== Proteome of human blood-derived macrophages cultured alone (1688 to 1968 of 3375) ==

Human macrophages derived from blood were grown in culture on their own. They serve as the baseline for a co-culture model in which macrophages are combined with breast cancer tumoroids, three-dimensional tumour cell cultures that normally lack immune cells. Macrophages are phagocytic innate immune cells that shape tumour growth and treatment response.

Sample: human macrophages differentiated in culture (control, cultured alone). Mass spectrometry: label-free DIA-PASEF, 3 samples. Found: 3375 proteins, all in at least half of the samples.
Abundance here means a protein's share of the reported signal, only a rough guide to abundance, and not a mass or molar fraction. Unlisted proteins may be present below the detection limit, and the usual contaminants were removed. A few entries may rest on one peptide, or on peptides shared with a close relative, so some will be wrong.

• CLINT1 | 58 ppm
• RAB3GAP1 | 58 ppm
• MYG1 | 58 ppm
• CARD9 | 58 ppm
• S100A11 | 58 ppm
• GM2A | 58 ppm
• NLRP2 | 58 ppm
• PSMG2 | 58 ppm
• PIK3R4 | 58 ppm
• CRKL | 58 ppm
• PPP1R12A | 58 ppm
• MRPL19 | 58 ppm
• DYNLL1 | 58 ppm
• FHIP2A | 58 ppm
• MAPKAPK5 | 58 ppm
• SLC1A3 | 58 ppm
• DPP4 | 58 ppm
• DAGLB | 57 ppm
• PBDC1 | 57 ppm
• EMC10 | 57 ppm
• DECR2 | 57 ppm
• OVCA2 | 57 ppm
• PAAF1 | 57 ppm
• HS1BP3 | 57 ppm
• AQR | 57 ppm
• PCCA | 57 ppm
• FAF2 | 57 ppm
• TRIM47 | 57 ppm
• FAH | 57 ppm
• PSMD12 | 57 ppm
• ZNF136 | 57 ppm
• EXOC1 | 57 ppm
• SKIC2 | 57 ppm
• TREML1 | 57 ppm
• TRIM25 | 57 ppm
• ZMPSTE24 | 57 ppm
• TRAPPC1 | 57 ppm
• COPG2 | 56 ppm
• TIA1/TIAL1 | 56 ppm
• LUC7L2 | 56 ppm
• RRAS | 56 ppm
• DSP | 56 ppm
• SEC16A | 56 ppm
• SSR1 | 56 ppm
• AP2S1 | 56 ppm
• BTK | 56 ppm
• ADPGK | 56 ppm
• ESD | 56 ppm
• GBP4 | 56 ppm
• MYO5A | 56 ppm
• PDCD4 | 56 ppm
• DDX46 | 56 ppm
• ABCB10 | 56 ppm
• SMCHD1 | 56 ppm
• SLC17A5 | 56 ppm
• IL3RA | 56 ppm
• SCCPDH | 56 ppm
• LMF2 | 56 ppm
• PPP1R18 | 55 ppm
• CPQ | 55 ppm
• SF1 | 55 ppm
• KIF13B | 55 ppm
• ETFA | 55 ppm
• COX5B | 55 ppm
• ARMC1 | 55 ppm
• CLUH | 55 ppm
• PREX1 | 55 ppm
• KIAA2013 | 55 ppm
• SHTN1 | 55 ppm
• NEK7 | 55 ppm
• STX12 | 55 ppm
• RHOT2 | 55 ppm
• NDUFB11 | 55 ppm
• ZAP70 | 55 ppm
• MAP4 | 55 ppm
• TOP2B | 55 ppm
• RO60 | 55 ppm
• ITGA3 | 55 ppm
• ARRB1 | 55 ppm
• AIP | 54 ppm
• NUP98 | 54 ppm
• PNPT1 | 54 ppm
• IGSF6 | 54 ppm
• USP15 | 54 ppm
• ALG6 | 54 ppm
• LILRB2 | 54 ppm
• RAD21 | 54 ppm
• PLRG1 | 54 ppm
• ERGIC1 | 54 ppm
• DYNLRB2/DYNLRB1 | 54 ppm
• CXADR | 54 ppm
• TMED4 | 53 ppm
• LIMK1 | 53 ppm
• ENAH | 53 ppm
• CDK5RAP3 | 53 ppm
• NUP54 | 53 ppm
• ATAD1 | 53 ppm
• SUPT16H | 53 ppm
• TNS1 | 53 ppm
• SLC25A22 | 53 ppm
• TUBB2A | 53 ppm
• VPS28 | 53 ppm
• LRCH4 | 53 ppm
• IPO9 | 53 ppm
• ELOVL1 | 53 ppm
• RFC5 | 53 ppm
• LDAH | 53 ppm
• CHD5 | 53 ppm
• NPTN | 53 ppm
• UFD1 | 53 ppm
• TMEM11 | 53 ppm
• FCSK | 52 ppm
• SPRYD4 | 52 ppm
• GALNT12 | 52 ppm
• ACBD5 | 52 ppm
• MRPL47 | 52 ppm
• CD86 | 52 ppm
• CDK1 | 52 ppm
• YIPF4 | 52 ppm
• PPID | 52 ppm
• RABIF | 52 ppm
• TMUB1 | 52 ppm
• RTN2 | 52 ppm
• CD163 | 52 ppm
• ARHGDIB | 52 ppm
• TNFAIP8 | 52 ppm
• TOMM20 | 52 ppm
• PFAS | 52 ppm
• ALG2 | 52 ppm
• LSP1 | 52 ppm
• RAD23A | 51 ppm
• STX4 | 51 ppm
• EIF4G2 | 51 ppm
• TNPO2 | 51 ppm
• DNAJB12 | 51 ppm
• ILF2 | 51 ppm
• PABPN1/BCL2L2 | 51 ppm
• RPA2 | 51 ppm
• UQCRH | 51 ppm
• PADI2 | 51 ppm
• SUCLG1 | 51 ppm
• PIK3CD | 51 ppm
• AGPAT5 | 51 ppm
• ACOX3 | 51 ppm
• EML2 | 51 ppm
• NASP | 51 ppm
• TMEM9B | 51 ppm
• CUTC | 51 ppm
• NDUFV2 | 51 ppm
• PTPRJ | 50 ppm
• MACF1 | 50 ppm
• TAPT1 | 50 ppm
• PSME3 | 50 ppm
• ECHDC1 | 50 ppm
• ATP2B4 | 50 ppm
• PPM1A | 50 ppm
• EVL | 50 ppm
• MEMO1 | 50 ppm
• ALDOC | 50 ppm
• XPO1 | 50 ppm
• AGO1 | 50 ppm
• TNPO1 | 50 ppm
• COX7A2 | 50 ppm
• ABI3 | 50 ppm
• SLC44A2 | 50 ppm
• IPO7 | 50 ppm
• TIMM21 | 50 ppm
• RHOT1 | 50 ppm
• PARVG | 50 ppm
• ATP2B1 | 50 ppm
• CDK5 | 49 ppm
• MRPS5 | 49 ppm
• WNK1 | 49 ppm
• DNAJA3 | 49 ppm
• SMC2 | 49 ppm
• RBM34 | 49 ppm
• ASL | 49 ppm
• RASAL3 | 49 ppm
• EOGT | 49 ppm
• VAMP7 | 49 ppm
• OXSR1 | 49 ppm
• EEA1 | 49 ppm
• EIF4H | 49 ppm
• GPAT4 | 49 ppm
• SMC3 | 49 ppm
• TBC1D10C | 49 ppm
• CD3D | 49 ppm
• SLAMF7 | 49 ppm
• EEF1B2 | 49 ppm
• PIP4K2A | 48 ppm
• ERLEC1 | 48 ppm
• CRTAP | 48 ppm
• EMD | 48 ppm
• PRNP | 48 ppm
• PTK2B | 48 ppm
• GMPR2 | 48 ppm
• JAML | 48 ppm
• CIAO2A | 48 ppm
• GOLPH3 | 48 ppm
• UBXN1 | 48 ppm
• MRPL2 | 48 ppm
• COQ5 | 48 ppm
• CD82 | 48 ppm
• U2AF1 | 48 ppm
• ERGIC2 | 48 ppm
• SRRT | 48 ppm
• PANK4 | 48 ppm
• PRCP | 48 ppm
• ABCD3 | 48 ppm
• BPNT1 | 48 ppm
• VPS26C | 48 ppm
• VPS33A | 48 ppm
• ROGDI | 48 ppm
• ATPAF2 | 47 ppm
• CDK4 | 47 ppm
• RPL17 | 47 ppm
• ZFYVE26 | 47 ppm
• RRAGC | 47 ppm
• HNMT | 47 ppm
• ARRB2 | 47 ppm
• AP5Z1 | 47 ppm
• IMPDH2 | 47 ppm
• OPA1 | 47 ppm
• HECTD3 | 47 ppm
• MT-ATP6 | 47 ppm
• RAB43 | 47 ppm
• SNRNP70 | 47 ppm
• IDE | 47 ppm
• PXDN | 47 ppm
• SNRPF | 47 ppm
• SURF1 | 47 ppm
• RPS7 | 47 ppm
• SERBP1 | 47 ppm
• SIPA1 | 47 ppm
• PRKACA | 47 ppm
• PTPN12 | 47 ppm
• CMTR1 | 47 ppm
• GNB4 | 47 ppm
• PTAFR | 47 ppm
• PSMB3 | 47 ppm
• GOLGB1 | 47 ppm
• KCNAB2 | 47 ppm
• RAB31 | 46 ppm
• MRPS9 | 46 ppm
• PGM2L1 | 46 ppm
• NDUFB1 | 46 ppm
• WDR91 | 46 ppm
• DHX30 | 46 ppm
• CLMN | 46 ppm
• HNRNPDL | 46 ppm
• SNX3 | 46 ppm
• MMGT1 | 46 ppm
• ATP1B3 | 46 ppm
• PSAT1 | 46 ppm
• NCBP1 | 46 ppm
• ARL8A | 46 ppm
• SAFB | 46 ppm
• CTNND1 | 46 ppm
• DEK | 46 ppm
• CLASP2 | 46 ppm
• EIF2B4 | 46 ppm
• GLS | 46 ppm
• RPL24 | 46 ppm
• GOLM2 | 46 ppm
• SLC44A1 | 46 ppm
• SAR1B | 46 ppm
• DOCK4 | 45 ppm
• AP1S1 | 45 ppm
• NIT2 | 45 ppm
• CHMP6 | 45 ppm
• SLAMF8 | 45 ppm
• SLK | 45 ppm
• SLC1A4 | 45 ppm
• ARL6IP1 | 45 ppm
• MTIF2 | 45 ppm
• XRN2 | 45 ppm
• TMED8 | 45 ppm
• TMED1 | 45 ppm
• RANBP2 | 45 ppm
• USP24 | 45 ppm
• TBCB | 45 ppm